## Proteins co-purifying with FLAG-tagged TMEM126A from digitonin lysates of human cells

TMEM126A is a mitochondrial inner-membrane protein whose loss causes optic atrophy and which has been linked to assembly of respiratory complex I. Human cultured cells expressing FLAG-tagged TMEM126A and wild-type control cells were solubilised with digitonin, a mild detergent that keeps respiratory chain complexes and supercomplexes intact, and subjected to anti-FLAG pull-down.

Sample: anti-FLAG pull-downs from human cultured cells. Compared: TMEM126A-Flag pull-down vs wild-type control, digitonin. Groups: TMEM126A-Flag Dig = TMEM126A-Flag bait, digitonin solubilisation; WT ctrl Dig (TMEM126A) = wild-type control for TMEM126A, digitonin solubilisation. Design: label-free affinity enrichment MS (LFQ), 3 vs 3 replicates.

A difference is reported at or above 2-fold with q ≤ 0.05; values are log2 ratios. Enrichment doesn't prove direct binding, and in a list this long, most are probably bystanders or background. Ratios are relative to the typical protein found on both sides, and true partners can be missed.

Of 895 proteins compared, 133 were enriched.

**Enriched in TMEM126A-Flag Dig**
Gene,Description,Log2 ratio,Replicates agreeing
TMEM126A,Transmembrane protein 126A,+10.7,3/3
NDUFB5,"NADH dehydrogenase [ubiquinone] 1 beta subcomplex subunit 5, mitochondrial",+6.0,3/3
SLC25A13,"Electrogenic aspartate/glutamate antiporter SLC25A13, mitochondrial",+5.8,3/3
UQCRC1,"Cytochrome b-c1 complex subunit 1, mitochondrial",+5.7,3/3
SAMM50,Sorting and assembly machinery component 50 homolog,+5.6,3/3
SFXN1,Sideroflexin-1,+5.5,3/3
AGK,"Acylglycerol kinase, mitochondrial",+5.5,3/3
NDUFA13,NADH dehydrogenase [ubiquinone] 1 alpha subcomplex subunit 13,+5.0,3/3
SLC25A3,Solute carrier family 25 member 3,+5.0,3/3
NDUFA10,"NADH dehydrogenase [ubiquinone] 1 alpha subcomplex subunit 10, mitochondrial",+4.9,3/3
NDUFB10,NADH dehydrogenase [ubiquinone] 1 beta subcomplex subunit 10,+4.5,3/3
UQCRFS1/UQCRFS1P1,"Cytochrome b-c1 complex subunit Rieske, mitochondrial",+4.4,3/3
NDUFS3,"NADH dehydrogenase [ubiquinone] iron-sulfur protein 3, mitochondrial",+4.4,3/3
NDUFV1,"NADH dehydrogenase [ubiquinone] flavoprotein 1, mitochondrial",+4.4,3/3
NDUFB6,NADH dehydrogenase [ubiquinone] 1 beta subcomplex subunit 6,+4.3,3/3
SLC25A11,Mitochondrial 2-oxoglutarate/malate carrier protein,+4.3,3/3
CHCHD3,MICOS complex subunit MIC19,+4.1,3/3
UQCRC2,"Cytochrome b-c1 complex subunit 2, mitochondrial",+4.1,3/3
NDUFAF4,NADH dehydrogenase [ubiquinone] 1 alpha subcomplex assembly factor 4,+4.1,3/3
UQCRB,Cytochrome b-c1 complex subunit 7,+4.0,3/3
NDUFA2,NADH dehydrogenase [ubiquinone] 1 alpha subcomplex subunit 2,+4.0,3/3
SLC25A1,"Tricarboxylate transport protein, mitochondrial",+4.0,3/3
NDUFS2,"NADH dehydrogenase [ubiquinone] iron-sulfur protein 2, mitochondrial",+3.9,3/3
IMMT,MICOS complex subunit MIC60,+3.9,3/3
NDUFS1,"NADH-ubiquinone oxidoreductase 75 kDa subunit, mitochondrial",+3.8,3/3
COX6B1,Cytochrome c oxidase subunit 6B1,+3.8,3/3
CYC1,"Cytochrome c1, heme protein, mitochondrial",+3.7,3/3
NDUFA8,NADH dehydrogenase [ubiquinone] 1 alpha subcomplex subunit 8,+3.6,3/3
DNAJC11,DnaJ homolog subfamily C member 11,+3.6,3/3
COA3,"Cytochrome c oxidase assembly factor 3 homolog, mitochondrial",+3.5,3/3
NDUFS8,"NADH dehydrogenase [ubiquinone] iron-sulfur protein 8, mitochondrial",+3.4,3/3
NDUFB7,NADH dehydrogenase [ubiquinone] 1 beta subcomplex subunit 7,+3.4,3/3
APOO,MICOS complex subunit MIC26,+3.4,3/3
COX5B,"Cytochrome c oxidase subunit 5B, mitochondrial",+3.3,3/3
NDUFB4,NADH dehydrogenase [ubiquinone] 1 beta subcomplex subunit 4,+3.2,3/3
NDUFS7,"NADH dehydrogenase [ubiquinone] iron-sulfur protein 7, mitochondrial",+3.1,3/3
COX6C,Cytochrome c oxidase subunit 6C,+3.0,3/3
ATP5F1B,"ATP synthase F(1) complex subunit beta, mitochondrial",+3.0,3/3
YME1L1,ATP-dependent zinc metalloprotease YME1L1,+3.0,3/3
SDHA,"Succinate dehydrogenase [ubiquinone] flavoprotein subunit, mitochondrial",+2.9,3/3
NDUFA5,NADH dehydrogenase [ubiquinone] 1 alpha subcomplex subunit 5,+2.9,3/3
ATP5F1A,"ATP synthase F(1) complex subunit alpha, mitochondrial",+2.8,3/3
TIMM23/TIMM23B,Mitochondrial import inner membrane translocase subunit Tim23,+2.8,3/3
OCIAD1,OCIA domain-containing protein 1,+2.7,3/3
VDAC2,Non-selective voltage-gated ion channel VDAC2,+2.6,3/3
SLC25A5,ADP/ATP translocase 2,+2.5,3/3
MT-CO2,Cytochrome c oxidase subunit 2,+2.5,2/2
STOML2,"Stomatin-like protein 2, mitochondrial",+2.5,3/3
PHB1,Prohibitin 1,+2.5,3/3
TIMM50,Mitochondrial import inner membrane translocase subunit TIM50,+2.4,3/3
NDUFA9,"NADH dehydrogenase [ubiquinone] 1 alpha subcomplex subunit 9, mitochondrial",+2.4,3/3
PHB2,Prohibitin-2,+2.3,3/3
ACAD9,"Complex I assembly factor ACAD9, mitochondrial",+2.3,3/3
COX5A,"Cytochrome c oxidase subunit 5A, mitochondrial",+2.2,3/3
UQCRQ,Cytochrome b-c1 complex subunit 8,+2.2,3/3
HIGD1A,"HIG1 domain family member 1A, mitochondrial",+2.2,3/3
PNKD,Probable thioesterase PNKD,+2.1,3/3
SLC25A6,ADP/ATP translocase 3,+2.1,3/3
NDUFS5,NADH dehydrogenase [ubiquinone] iron-sulfur protein 5,+2.1,3/3
SCO1,"Protein SCO1 homolog, mitochondrial",+2.1,3/3
COX4I1,"Cytochrome c oxidase subunit 4 isoform 1, mitochondrial",+2.0,3/3
NDUFAF2,NADH dehydrogenase [ubiquinone] 1 alpha subcomplex assembly factor 2,+2.0,3/3
GOT2,"Aspartate aminotransferase, mitochondrial",+1.9,3/3
ATP5PD,"ATP synthase peripheral stalk subunit d, mitochondrial",+1.9,3/3
AIFM1,"Apoptosis-inducing factor 1, mitochondrial",+1.7,3/3
ATP5PF,"ATP synthase peripheral stalk subunit F6, mitochondrial",+1.7,3/3
GANAB,Neutral alpha-glucosidase AB,+1.7,3/3
TIMM21,Mitochondrial import inner membrane translocase subunit Tim21,+1.7,3/3
ATP5MF,"ATP synthase F(0) complex subunit f, mitochondrial",+1.5,3/3
HSDL2,Hydroxysteroid dehydrogenase-like protein 2,+1.5,3/3
ATP5F1D,"ATP synthase F(1) complex subunit delta, mitochondrial",+1.4,3/3
ATP5ME,"ATP synthase F(0) complex subunit e, mitochondrial",+1.4,3/3
ATP5MG,"ATP synthase F(0) complex subunit g, mitochondrial",+1.4,3/3
MCU,"Calcium uniporter protein, mitochondrial",+1.3,3/3
AFG3L2,Mitochondrial inner membrane m-AAA protease component AFG3L2,+1.3,3/3
ATP5PO,"ATP synthase peripheral stalk subunit OSCP, mitochondrial",+1.3,3/3
OXA1L,Mitochondrial inner membrane protein OXA1L,+1.3,3/3
NDUFAB1,"Acyl carrier protein, mitochondrial",+1.2,3/3
CALR,Calreticulin,+1.2,3/3
RAC1,Ras-related C3 botulinum toxin substrate 1,+1.1,3/3
DNAJC16,DnaJ homolog subfamily C member 16,+1.1,3/3
ATP5F1C,"ATP synthase F(1) complex subunit gamma, mitochondrial",+1.1,3/3
UQCC2,Ubiquinol-cytochrome c reductase complex assembly factor 2,+1.1,3/3
ATP5PB,"ATP synthase peripheral stalk subunit b, mitochondrial",+1.1,3/3

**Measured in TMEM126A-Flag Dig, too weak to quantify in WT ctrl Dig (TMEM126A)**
Gene,Protein,Replicates detected
NDUFB9,NADH dehydrogenase [ubiquinone] 1 beta subcomplex subunit 9,3/3
MT-ND4,NADH-ubiquinone oxidoreductase chain 4,3/3
NDUFB1,NADH dehydrogenase [ubiquinone] 1 beta subcomplex subunit 1,3/3
NDUFV2,"NADH dehydrogenase [ubiquinone] flavoprotein 2, mitochondrial",3/3
TMEM70,"Transmembrane protein 70, mitochondrial",3/3
SLC25A24,Mitochondrial adenyl nucleotide antiporter SLC25A24,3/3
TIMM9,Mitochondrial import inner membrane translocase subunit Tim9,3/3
TIMM10,Mitochondrial import inner membrane translocase subunit Tim10,3/3
NDUFS4,"NADH dehydrogenase [ubiquinone] iron-sulfur protein 4, mitochondrial",3/3
NDUFB11,"NADH dehydrogenase [ubiquinone] 1 beta subcomplex subunit 11, mitochondrial",3/3
APOOL,MICOS complex subunit MIC27,3/3
MT-ND5,NADH-ubiquinone oxidoreductase chain 5,3/3
FAM162A,Protein FAM162A,3/3
COX15,Heme A synthase COX15,3/3
MT-ND1,NADH-ubiquinone oxidoreductase chain 1,3/3
NDUFC2/NDUFC2-KCTD14,NADH dehydrogenase [ubiquinone] 1 subunit C2,3/3
ECSIT,"Evolutionarily conserved signaling intermediate in Toll pathway, mitochondrial",3/3
GHITM,Growth hormone-inducible transmembrane protein,3/3
SLC25A22,Mitochondrial glutamate carrier 1,3/3
NDUFA11,NADH dehydrogenase [ubiquinone] 1 alpha subcomplex subunit 11,3/3
NDUFA7,NADH dehydrogenase [ubiquinone] 1 alpha subcomplex subunit 7,3/3
SDHB,"Succinate dehydrogenase [ubiquinone] iron-sulfur subunit, mitochondrial",3/3
NDUFA12,NADH dehydrogenase [ubiquinone] 1 alpha subcomplex subunit 12,3/3
NDUFAF1,"Complex I intermediate-associated protein 30, mitochondrial",3/3
SLC35A4,SLC35A4 upstream open reading frame protein,3/3
UQCRH,"Cytochrome b-c1 complex subunit 6, mitochondrial",3/3
SLC25A10,Mitochondrial dicarboxylate carrier,3/3
CHCHD6,MICOS complex subunit MIC25,3/3
NDUFV3,"NADH dehydrogenase [ubiquinone] flavoprotein 3, mitochondrial",3/3
COX7A2L,"Cytochrome c oxidase subunit 7A2-like, mitochondrial",3/3
CHCHD2/CHCHD2P9,Coiled-coil-helix-coiled-coil-helix domain-containing protein 2,3/3
NDUFA6,NADH dehydrogenase [ubiquinone] 1 alpha subcomplex subunit 6,3/3
TIMM17B,Mitochondrial import inner membrane translocase subunit Tim17-B,3/3
SFXN4,Sideroflexin-4,3/3
NNT,"NAD(P) transhydrogenase, mitochondrial",3/3
TMEM177,Transmembrane protein 177,3/3
GPD2,"Glycerol-3-phosphate dehydrogenase, mitochondrial",3/3
TIMM29,Mitochondrial import inner membrane translocase subunit Tim29,3/3
PPIF,"Peptidyl-prolyl cis-trans isomerase F, mitochondrial",3/3
TOMM22,Mitochondrial import receptor subunit TOM22 homolog,3/3
COX20,"Cytochrome c oxidase assembly protein COX20, mitochondrial",3/3
MTCH2,Mitochondrial carrier homolog 2,3/3
LRRC8A,Volume-regulated anion channel subunit LRRC8A,3/3
TRUB1,Pseudouridylate synthase TRUB1,3/3
ROMO1,Reactive oxygen species modulator 1,3/3
MGST3,"Glutathione S-transferase 3, mitochondrial",3/3
PISD,"Phosphatidylserine decarboxylase proenzyme, mitochondrial",3/3
SMARCC2,SWI/SNF complex subunit SMARCC2,3/3
ABCB10,"ATP-binding cassette sub-family B member 10, mitochondrial",3/3

Many complex I subunits co-purify with the bait, including the mitochondrially encoded MT-ND4 and MT-ND5 and the assembly factor NDUFAF4, consistent with a role near complex I biogenesis. Complex III subunits (UQCRC1, UQCRC2, UQCRFS1, CYC1) and COX6B1 are also enriched, which under digitonin may reflect respiratory supercomplexes pulled down together with complex I. Inner-membrane carriers and MICOS components (MIC60, MIC19, MIC27) appear as well.